araf (non-specific serine/threonine protein kinase), Danio rerio [Q5FBD1]

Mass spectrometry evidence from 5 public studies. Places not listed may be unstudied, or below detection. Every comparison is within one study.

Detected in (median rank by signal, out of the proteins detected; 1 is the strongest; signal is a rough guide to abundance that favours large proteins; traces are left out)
PAC2 cells — rank 2000 of 6400 (1 study)
sperm — rank 2500 of 4700 (1 study)
liver — rank 2800 of 5200 (1 study)
embryo — rank 4800 of 7700 (1 study)
larval trunk — rank 4600 of 6800 (1 study)